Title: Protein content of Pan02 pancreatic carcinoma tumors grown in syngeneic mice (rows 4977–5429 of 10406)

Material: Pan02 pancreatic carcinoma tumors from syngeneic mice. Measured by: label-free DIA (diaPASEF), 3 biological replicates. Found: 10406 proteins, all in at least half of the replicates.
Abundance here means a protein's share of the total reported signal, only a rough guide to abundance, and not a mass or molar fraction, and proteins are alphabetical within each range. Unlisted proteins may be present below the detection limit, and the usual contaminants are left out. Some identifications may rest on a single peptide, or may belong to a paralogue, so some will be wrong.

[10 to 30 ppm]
A1bg, Alpha-1B-glycoprotein
Abca9, ATP-binding cassette sub-family A member 9
Abhd4, (Lyso)-N-acylphosphatidylethanolamine lipase
Abhd5, 1-acylglycerol-3-phosphate O-acyltransferase ABHD5
Acbd6, Acyl-CoA-binding domain-containing protein 6
Acsf3, Malonate--CoA ligase ACSF3, mitochondrial
Adap2, Arf-GAP with dual PH domain-containing protein 2
Adcy9, Adenylate cyclase type 9
Adgrf5, Adhesion G protein-coupled receptor F5
Afap1, Actin filament-associated protein 1
Agap1, Arf-GAP with GTPase, ANK repeat and PH domain-containing protein 1
Akap1, A-kinase anchor protein 1, mitochondrial
Akap10, A-kinase anchor protein 10, mitochondrial
Alcam, CD166 antigen
Alox5, Polyunsaturated fatty acid 5-lipoxygenase
Angel2, Protein angel homolog 2
Ankle2, Ankyrin repeat and LEM domain-containing protein 2
Ankrd40, Ankyrin repeat domain-containing protein 40
Ankzf1, tRNA endonuclease ANKZF1
Ap1g2, AP-1 complex subunit gamma-like 2
Aplp2, Amyloid beta precursor like protein 2
Arfip2, Arfaptin-2
Arhgap27, Rho GTPase-activating protein 27
Arhgap29, Rho GTPase-activating protein 29
Arhgap35, Rho GTPase-activating protein 35
Arhgef17, Rho guanine nucleotide exchange factor 17
Arid2, AT-rich interactive domain-containing protein 2
Armc6, Armadillo repeat-containing protein 6
Ascc1, Activating signal cointegrator 1 complex subunit 1
Ascc2, Activating signal cointegrator 1 complex subunit 2
Asf1a, Histone chaperone ASF1A
Atg101, Autophagy-related protein 101
Atg2b, Autophagy-related protein 2 homolog B
Atp11b, Phospholipid-transporting ATPase IF
Atp5if1, ATPase inhibitor, mitochondrial
Atp6v0c, V-type proton ATPase 16 kDa proteolipid subunit c
Aurkb, Aurora kinase B
Avl9, Late secretory pathway protein AVL9 homolog
B3galt6, Beta-1,3-galactosyltransferase 6
B3glct, Beta-1,3-glucosyltransferase
Bacc1, BPTF-associated chromatin complex component 1
Bcam, Basal cell adhesion molecule
Bcl10, B-cell lymphoma/leukemia 10
Bet1l, BET1-like protein
Bin2, Bridging integrator 2
Bloc1s4, Biogenesis of lysosome-related organelles complex 1 subunit 4
Braf, Serine/threonine-protein kinase B-raf
Brap, BRCA1-associated protein
Brcc3dc, Lys-63-specific deubiquitinase BRCC36-like
Brd2, Bromodomain-containing protein 2
Brd3, Bromodomain-containing protein 3
Bud31, Protein BUD31 homolog
C1d, Nuclear nucleic acid-binding protein C1D
C1qtnf5, Complement C1q tumor necrosis factor-related protein 5
C3ar1, C3a anaphylatoxin chemotactic receptor
Ca13, Carbonic anhydrase 13
Ca6, Carbonic anhydrase 6
Ca9, Carbonic anhydrase 9
Cactin, Splicing factor Cactin
Cacul1, CDK2-associated and cullin domain-containing protein 1
Capn15, Calpain-15
Casp9, Caspase-9
Cav3, Caveolin-3
Ccdc12, Coiled-coil domain-containing protein 12
Ccdc167, Coiled-coil domain-containing protein 167
Ccdc88b, Coiled-coil domain-containing protein 88B
Ccdc90b, Coiled-coil domain-containing protein 90B, mitochondrial
Ccpg1, Cell cycle progression protein 1
Cd200, OX-2 membrane glycoprotein
Cdc34, Ubiquitin-conjugating enzyme E2 R1
Cdh1, Cadherin-1
Cdh5, Cadherin-5
Cdh6, Cadherin-6
Cebpb, CCAAT/enhancer-binding protein beta
CEFIP, Cardiac-enriched FHL2-interacting protein
Cep170b, Centrosomal protein of 170 kDa protein B
Cetn2, Centrin-2
Cfap418, Cilia- and flagella-associated protein 418
Cfd, Complement factor D
Chaf1b, Chromatin assembly factor 1 subunit B
Ciao2b, Cytosolic iron-sulfur assembly component 2B
Cip2a, Protein CIP2A
Cit, Citron Rho-interacting kinase
Cks1b, Cyclin-dependent kinases regulatory subunit 1
Clcn7, H(+)/Cl(-) exchange transporter 7
Cldnd1, Claudin domain-containing protein 1
Clec6a, C-type lectin domain family 6 member A
Clk3, Dual specificity protein kinase CLK3
Cnep1r1, Nuclear envelope phosphatase-regulatory subunit 1
Cnot2, CCR4-NOT transcription complex subunit 2
Cnot8, CCR4-NOT transcription complex subunit 8
Col15a1, Collagen alpha-1(XV) chain
Commd6, COMM domain-containing protein 6
Coq4, Ubiquinone biosynthesis protein COQ4 homolog, mitochondrial
Coq8a, Atypical kinase COQ8A, mitochondrial
Cox19, Cytochrome c oxidase assembly protein COX19
Cps1, Carbamoyl-phosphate synthase [ammonia], mitochondrial
Ctif, CBP80/20-dependent translation initiation factor
Ctu2, Cytoplasmic tRNA 2-thiolation protein 2
Cwc22, Pre-mRNA-splicing factor CWC22 homolog
Cxxc1, CXXC-type zinc finger protein 1
Cyb561a3, Lysosomal membrane ascorbate-dependent ferrireductase CYB561A3
Dalrd3, DALR anticodon-binding domain-containing protein 3
Dcaf1, DDB1- and CUL4-associated factor 1
Dck, Deoxycytidine kinase
Dcun1d5, DCN1-like protein 5
Ddr2, Discoidin domain-containing receptor 2
Ddx49, Probable ATP-dependent RNA helicase DDX49
Ddx51, ATP-dependent RNA helicase DDX51
Dgke, Diacylglycerol kinase epsilon
Dhdh, Trans-1,2-dihydrobenzene-1,2-diol dehydrogenase
Diablo, Diablo IAP-binding mitochondrial protein
Dmac2l, ATP synthase subunit s, mitochondrial
Dnase2, Deoxyribonuclease-2-alpha
Dnmt3a, DNA (cytosine-5)-methyltransferase 3A
Dph2, 2-(3-amino-3-carboxypropyl)histidine synthase subunit 2
Dtd1, D-aminoacyl-tRNA deacylase 1
Echdc1, Ethylmalonyl-CoA decarboxylase
Edc3, Enhancer of mRNA-decapping protein 3
Eef1akmt2, EEF1A lysine methyltransferase 2
Eef2k, Eukaryotic elongation factor 2 kinase
Ehmt1, Histone-lysine N-methyltransferase EHMT1
Elp5, Elongator complex protein 5
Elp6, Elongator complex protein 6
Enpp2, Autotaxin
Enpp5, Ectonucleotide pyrophosphatase/phosphodiesterase family member 5
Ep300, Histone acetyltransferase p300
Epb42, Protein 4.2
Ercc4, DNA repair endonuclease XPF
Ercc6l, DNA excision repair protein ERCC-6-like
Erfe, Erythroferrone
Errfi1, ERBB receptor feedback inhibitor 1
Esam, Endothelial cell-selective adhesion molecule
Exd2, Exonuclease 3'-5' domain-containing protein 2
Exoc6, Exocyst complex component 6
Ext1, Exostosin-1
Faim, Fas apoptotic inhibitory molecule 1
Fam3a, Protein FAM3A
Fam76b, Protein FAM76B
Fbxo2, F-box only protein 2
Fbxo6, F-box only protein 6
Fbxw11, F-box/WD repeat-containing protein 11
Fer, Tyrosine-protein kinase Fer
Fez2, Fasciculation and elongation protein zeta-2
Fitm1, Fat storage-inducing transmembrane protein 1
Flvcr1, Choline/ethanolamine transporter FLVCR1
Foxp1, Forkhead box protein P1
Galm, Galactose mutarotase
Gatb, Glutamyl-tRNA(Gln) amidotransferase subunit B, mitochondrial
Gba2, Non-lysosomal glucosylceramidase
Gcat, 2-amino-3-ketobutyrate coenzyme A ligase, mitochondrial
Gcc2, GRIP and coiled-coil domain-containing protein 2
Get4, Golgi to ER traffic protein 4 homolog
Gga2, ADP-ribosylation factor-binding protein GGA2
Ggcx, Vitamin K-dependent gamma-carboxylase
Ggt7, Glutathione hydrolase 7
Gnptg, N-acetylglucosamine-1-phosphotransferase subunit gamma
Gpc6, Glypican-6
Gpr108, Protein GPR108
Gpr89, Golgi pH regulator
Gprc5b, G-protein coupled receptor family C group 5 member B
Gramd1a, Protein Aster-A
Gsta4, Glutathione S-transferase A4
Gtf2e1, General transcription factor IIE subunit 1
Gtf2ird2, General transcription factor II-I repeat domain-containing protein 2
Gxylt1, Glucoside xylosyltransferase 1
Gzmg, Granzyme G
Hacd4, Very-long-chain (3R)-3-hydroxyacyl-CoA dehydratase 4
Hebp1, Heme-binding protein 1
Helb, DNA helicase B
Hells, Lymphocyte-specific helicase
Helz2, 3'-5' exoribonuclease HELZ2
Hemk1, MTRF1L release factor glutamine methyltransferase
Hint2, Adenosine 5'-monophosphoramidase HINT2
Hip1r, Huntingtin-interacting protein 1-related protein
Hpgds, Hematopoietic prostaglandin D synthase
Hrob, Homologous recombination OB-fold protein
Hscb, Iron-sulfur cluster co-chaperone protein HscB
Hsf1, Heat shock factor protein 1
Icam2, Intercellular adhesion molecule 2
Ido1, Indoleamine 2,3-dioxygenase 1
Ift25, Intraflagellar transport protein 25 homolog
Il1rap, Interleukin-1 receptor accessory protein
Il1rl1, Interleukin-1 receptor-like 1
Irf5, Interferon regulatory factor 5
Isca1, Iron-sulfur cluster assembly 1 homolog, mitochondrial
Itch, E3 ubiquitin-protein ligase Itchy
Itga2b, Integrin alpha-IIb
Itgb4, Integrin beta-4
Itm2c, Integral membrane protein 2C
Itpr2, Inositol 1,4,5-trisphosphate-gated calcium channel ITPR2
Jund, Transcription factor JunD
Jup, Junction plakoglobin
Kctd8, BTB/POZ domain-containing protein KCTD8
Kdm3b, Lysine-specific demethylase 3B
Kgd4, Alpha-ketoglutarate dehydrogenase component 4
Kif2c, Kinesin-like protein KIF2C
Kif4, Chromosome-associated kinesin KIF4
Kremen1, Kremen protein 1
Kti12, Protein KTI12 homolog
Larp4b, La-related protein 4B
Ldb3, LIM domain-binding protein 3
Lias, Lipoyl synthase, mitochondrial
Lonp2, Lon protease homolog 2, peroxisomal
Lox, Protein-lysine 6-oxidase
Lrba, Lipopolysaccharide-responsive and beige-like anchor protein
Lrp1b, Low-density lipoprotein receptor-related protein 1B
Lrrc41, Leucine-rich repeat-containing protein 41
Lrrc7, Leucine-rich repeat-containing protein 7
Ltbp2, Latent-transforming growth factor beta-binding protein 2
Ly6a, Lymphocyte antigen 6A-2/6E-1
Ly6c1, Lymphocyte antigen 6C1
Maip1, m-AAA protease-interacting protein 1, mitochondrial
Malsu1, Mitochondrial assembly of ribosomal large subunit protein 1
Mapk12, Mitogen-activated protein kinase 12
Mau2, MAU2 chromatid cohesion factor homolog
Mdc1, Mediator of DNA damage checkpoint protein 1
Meak7, MTOR-associated protein MEAK7
Med20, Mediator of RNA polymerase II transcription subunit 20
Med23, Mediator of RNA polymerase II transcription subunit 23
Med30, Mediator of RNA polymerase II transcription subunit 30
Medag, Mesenteric estrogen-dependent adipogenesis protein
Men1, Menin
Mest, Mesoderm-specific transcript protein
Met, Hepatocyte growth factor receptor
Mgll, Monoglyceride lipase
Mib1, E3 ubiquitin-protein ligase MIB1
Mier1, Mesoderm induction early response protein 1
Mindy1, Ubiquitin carboxyl-terminal hydrolase MINDY-1
Mios, GATOR2 complex protein MIOS
Mipep, Mitochondrial intermediate peptidase
Mitd1, MIT domain-containing protein 1
Mkln1, Muskelin
Mlf2, Myeloid leukemia factor 2
Mlst8, Target of rapamycin complex subunit LST8
Mmp2, 72 kDa type IV collagenase
Mmp3, Stromelysin-1
Mmp8, Neutrophil collagenase
Mpp2, MAGUK p55 subfamily member 2
Mrpl32, Large ribosomal subunit protein bL32m
Mrpl55, Large ribosomal subunit protein mL55
Mrps10, Small ribosomal subunit protein uS10m
Mtmr12, Myotubularin-related protein 12
Mup18/Mup6/Mup11, Major urinary protein 18
Mybph, Myosin-binding protein H
Myh7, Myosin-7
Nacc1, Nucleus accumbens-associated protein 1
Natd1, Protein NATD1
Nbeal2, Neurobeachin-like protein 2
Nbn, Nibrin
Nde1, Nuclear distribution protein nudE homolog 1
Ndufa1, NADH dehydrogenase [ubiquinone] 1 alpha subcomplex subunit 1
Ndufa4l2, NADH dehydrogenase [ubiquinone] 1 alpha subcomplex subunit 4-like 2
Ndufv3, NADH dehydrogenase [ubiquinone] flavoprotein 3, mitochondrial
Necap1, Adaptin ear-binding coat-associated protein 1
Nelfe, Negative elongation factor E
Nlrp10, NACHT, LRR and PYD domains-containing protein 10
Nmnat1, Nicotinamide/nicotinic acid mononucleotide adenylyltransferase 1
Noa1, Nitric oxide-associated protein 1
Nop9, Nucleolar protein 9
Nosip, Nitric oxide synthase-interacting protein
Nr2f2, COUP transcription factor 2
Nr3c1, Glucocorticoid receptor
Nudt17, m7GpppN-mRNA hydrolase NUDT17
Nudt19, Acyl-coenzyme A diphosphatase NUDT19
Nup210, Nuclear pore membrane glycoprotein 210
Oma1, Metalloendopeptidase OMA1, mitochondrial
Opa3, Optic atrophy 3 protein homolog
Ostm1, Osteopetrosis-associated transmembrane protein 1
Otud7a, OTU domain-containing protein 7A
Ovca2, Esterase OVCA2
P01638, Ig kappa chain V-V region L6
P01671, Ig kappa chain V-III region PC 7175
P01801, Ig heavy chain V-III region J606
P01806, Ig heavy chain V region 441
P18525, Ig heavy chain V region 5-84
Padi2, Protein-arginine deiminase type-2
Pak1ip1, p21-activated protein kinase-interacting protein 1
Pak4, Serine/threonine-protein kinase PAK 4
Parp12, Protein mono-ADP-ribosyltransferase PARP12
Parvg, Gamma-parvin
Paxbp1, PAX3- and PAX7-binding protein 1
Pbx2, Pre-B-cell leukemia transcription factor 2
Pcdhb14, Protocadherin beta-14
Pcmtd1, Protein-L-isoaspartate O-methyltransferase domain-containing protein 1
Pcmtd2, Protein-L-isoaspartate O-methyltransferase domain-containing protein 2
Pdpk1, 3-phosphoinositide-dependent protein kinase 1
Pdrg1, p53 and DNA damage-regulated protein 1
Pdzd11, PDZ domain-containing protein 11
Pex13, Peroxisomal membrane protein PEX13
Pex3, Peroxisomal biogenesis factor 3
Phf10, PHD finger protein 10
Phkb, Phosphorylase b kinase regulatory subunit beta
Phlda3, Pleckstrin homology-like domain family A member 3
Phxr5, Putative per-hexamer repeat protein 5
Pign, GPI ethanolamine phosphate transferase 1
Pip5k1a, Phosphatidylinositol 4-phosphate 5-kinase type-1 alpha
Pip5k1c, Phosphatidylinositol 4-phosphate 5-kinase type-1 gamma
Pisd, Phosphatidylserine decarboxylase proenzyme, mitochondrial
Plcd1, 1-phosphatidylinositol 4,5-bisphosphate phosphodiesterase delta-1
Pld1, Phospholipase D1
Plekhf2, Pleckstrin homology domain-containing family F member 2
Plin1, Perilipin-1
Plk1, Serine/threonine-protein kinase PLK1
Pol, Retrovirus-related Pol polyprotein
Pole3, DNA polymerase epsilon subunit 3
Polr1b, DNA-directed RNA polymerase I subunit RPA2
Polr3f, DNA-directed RNA polymerase III subunit RPC6
Pomp, Proteasome maturation protein
Ppfia3, Liprin-alpha-3
Ppil3, Peptidyl-prolyl cis-trans isomerase-like 3
Ppp1r13l, RelA-associated inhibitor
Ppp2r5b, Serine/threonine-protein phosphatase 2A 56 kDa regulatory subunit beta isoform
Ppp4r3b, Serine/threonine-protein phosphatase 4 regulatory subunit 3B
Ppp6r2, Serine/threonine-protein phosphatase 6 regulatory subunit 2
Pqbp1, Polyglutamine-binding protein 1
Prkaa2, 5'-AMP-activated protein kinase catalytic subunit alpha-2
Prkci, Protein kinase C iota type
Prkdc, DNA-dependent protein kinase catalytic subunit
Prorsd1, Prolyl-tRNA synthetase associated domain-containing protein 1
Prrc2a, Protein PRRC2A
Prrc2c, Protein PRRC2C
Prune2, Protein prune homolog 2
Ptgis, Prostacyclin synthase
Ptpmt1, Phosphatidylglycerophosphatase and protein-tyrosine phosphatase 1
Ptpn13, Tyrosine-protein phosphatase non-receptor type 13
Ptprb, Receptor-type tyrosine-protein phosphatase beta
Pus10, tRNA pseudouridine synthase Pus10
Pus7, Pseudouridylate synthase 7 homolog
Pxk, PX domain-containing protein kinase-like protein
Q9CYI0, Protein Njmu-R1
Q9D7E4, UPF0449 protein C19orf25 homolog
Qrsl1, Glutamyl-tRNA(Gln) amidotransferase subunit A, mitochondrial
Rab27b, Ras-related protein Rab-27B
Rabgef1, Rab5 GDP/GTP exchange factor
Rac3, Ras-related C3 botulinum toxin substrate 3
Rad1, Cell cycle checkpoint protein RAD1
Ralbp1, RalA-binding protein 1
Rasa4, Ras GTPase-activating protein 4
Rbck1, RanBP-type and C3HC4-type zinc finger-containing protein 1
Rbm15b, Putative RNA-binding protein 15B
Rcbtb1, RCC1 and BTB domain-containing protein 1
Reep3, Receptor expression-enhancing protein 3
Rfc5, Replication factor C subunit 5
Rgs19, Regulator of G-protein signaling 19
Rin1, Ras and Rab interactor 1
Riok3, Serine/threonine-protein kinase RIO3
Riox1, Ribosomal oxygenase 1
Rmdn2, Regulator of microtubule dynamics protein 2
Rmnd5a, E3 ubiquitin-protein ligase RMND5A
Rnaseh2b, Ribonuclease H2 subunit B
Rrp1b, Ribosomal RNA processing protein 1 homolog B
Saal1, Protein SAAL1
Sar1a, Small COPII coat GTPase SAR1A
Sars2, Serine--tRNA ligase, mitochondrial
Scaf4, SR-related and CTD-associated factor 4
Sema7a, Semaphorin-7A
Septin5, Septin-5
Sestd1, SEC14 domain and spectrin repeat-containing protein 1
Sfxn5, Sideroflexin-5
Sgms1, Phosphatidylcholine:ceramide cholinephosphotransferase 1
Sgpp1, Sphingosine-1-phosphate phosphatase 1
Shoc2, Leucine-rich repeat protein SHOC-2
Six4, Homeobox protein SIX4
Slc12a6, Solute carrier family 12 member 6
Slc25a40, Mitochondrial glutathione transporter SLC25A40
Slc25a45, Solute carrier family 25 member 45
Slc2a3, Solute carrier family 2, facilitated glucose transporter member 3
Slc30a6, Zinc transporter 6
Slc35a2, UDP-galactose translocator
Slc38a7, Sodium-coupled neutral amino acid transporter 7
Slc39a11, Zinc transporter ZIP11
Slc39a13, Zinc transporter ZIP13
Slc39a6, Zinc transporter ZIP6
Slc43a3, Equilibrative nucleobase transporter 1
Slc4a2, Anion exchange protein 2
Slc9a9, Sodium/hydrogen exchanger 9
Smap1, Stromal membrane-associated protein 1
Smarcd1, SWI/SNF-related matrix-associated actin-dependent regulator of chromatin subfamily D member 1
Smpdl3b, Acid sphingomyelinase-like phosphodiesterase 3b
Smyd2, N-lysine methyltransferase SMYD2
Smyd5, Protein-lysine N-trimethyltransferase SMYD5
Snx14, Sorting nexin-14
Sp1, Transcription factor Sp1
Spout1, 28S rRNA (uridine-N(3))-methyltransferase
Srek1, Splicing regulatory glutamine/lysine-rich protein 1
Stard3, StAR-related lipid transfer protein 3
Stk25, Serine/threonine-protein kinase 25
Stx2, Syntaxin-2
Sugp1, SURP and G-patch domain-containing protein 1
Surf1, Surfeit locus protein 1
Surf6, Surfeit locus protein 6
Syne1, Nesprin-1
Sypl2, Synaptophysin-like protein 2
Taok2, Serine/threonine-protein kinase TAO2
Tasor, Protein TASOR
Tbcel, Tubulin-specific chaperone cofactor E-like protein
Tbl1xr1, F-box-like/WD repeat-containing protein TBL1XR1
Tecpr1, Tectonin beta-propeller repeat-containing protein 1
Ten1, CST complex subunit TEN1
Terf2, Telomeric repeat-binding factor 2
Tfb1m, Dimethyladenosine transferase 1, mitochondrial
Tgfb1i1, Transforming growth factor beta-1-induced transcript 1 protein
Tgfbr2, TGF-beta receptor type-2
Thada, tRNA (32-2'-O)-methyltransferase regulator THADA
Thg1l, Probable tRNA(His) guanylyltransferase
Tia1, Cytotoxic granule associated RNA binding protein TIA1
Timp3, Metalloproteinase inhibitor 3
Tle3, Transducin-like enhancer protein 3
Tle5, TLE family member 5
Tlr7, Toll-like receptor 7
Tmed3, Transmembrane emp24 domain-containing protein 3
Tmem147, BOS complex subunit TMEM147
Tmem179b, Transmembrane protein 179B
Tmem18, Transmembrane protein 18
Tmem41b, Transmembrane protein 41B
Tmub1, Transmembrane and ubiquitin-like domain-containing protein 1
Tnip1, TNFAIP3-interacting protein 1
Top1mt, DNA topoisomerase I, mitochondrial
Tpcn2, Two pore channel protein 2
Trim24, Transcription intermediary factor 1-alpha
Tsc22d4, TSC22 domain family protein 4
Ttc27, Tetratricopeptide repeat protein 27
Tut1, Speckle targeted PIP5K1A-regulated poly(A) polymerase
Txndc15, Thioredoxin domain-containing protein 15
Ube2a, Ubiquitin-conjugating enzyme E2 A
Uhrf1, E3 ubiquitin-protein ligase UHRF1
Unc13d, Protein unc-13 homolog D
Urb1, Nucleolar pre-ribosomal-associated protein 1
Usf1, Upstream stimulatory factor 1
Usp25, Ubiquitin carboxyl-terminal hydrolase 25
Utp3, Something about silencing protein 10
Vamp5, Vesicle-associated membrane protein 5
Vars2, Valine--tRNA ligase, mitochondrial
Vsir, V-type immunoglobulin domain-containing suppressor of T-cell activation
Wdr13, WD repeat-containing protein 13
Wdr33, pre-mRNA 3' end processing protein WDR33
Wdr4, tRNA (guanine-N(7)-)-methyltransferase non-catalytic subunit WDR4
Wdr41, WD repeat-containing protein 41
Xpo6, Exportin-6
Yrdc, Threonylcarbamoyl-AMP synthase
Ythdc1, YTH domain-containing protein 1
Zbtb32, Zinc finger and BTB domain-containing protein 32
Zc3h13, Zinc finger CCCH domain-containing protein 13
Zc3h14, Zinc finger CCCH domain-containing protein 14
Zcchc24, Zinc finger CCHC domain-containing protein 24
Zfp36l1, mRNA decay activator protein ZFP36L1
Zfp36l2, mRNA decay activator protein ZFP36L2
Znf385a, Zinc finger protein 385A
Znf518b, Zinc finger protein 518B
Znf592, Zinc finger protein 592
Znf598, E3 ubiquitin-protein ligase ZNF598
Znf706, Zinc finger protein 706